**E3 ubiquitin-protein ligase complex SLX5-SLX8 subunit SLX8 (SLX8) in Saccharomyces cerevisiae [P40072]**

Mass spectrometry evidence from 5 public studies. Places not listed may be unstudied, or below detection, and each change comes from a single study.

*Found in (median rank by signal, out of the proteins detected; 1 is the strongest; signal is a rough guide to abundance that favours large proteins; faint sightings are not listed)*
cultured cells — #2600 of 4100 (2 studies, 2600 to 2700)

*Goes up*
rrp6 deletion vs wild type, both naive — Saccharomyces cerevisiae BY4741 rrp6 deletion cells vs Saccharomyces cerevisiae BY4741 wild-type cells — 1.7x (n=4)

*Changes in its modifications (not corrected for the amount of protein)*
S50 phosphorylation (P40072): 8 days of starvation vs exponential growth, both untreated — Saccharomyces cerevisiae cells grown in SD medium — quantified only in day 8 untreated (n=3)
S67 phosphorylation (P40072): starvation vs exponential growth — Saccharomyces cerevisiae BY4741 cells — 6.3x lower (n=2)
T66 phosphorylation (P40072): starvation vs exponential growth — Saccharomyces cerevisiae BY4741 cells — 3x lower (n=2)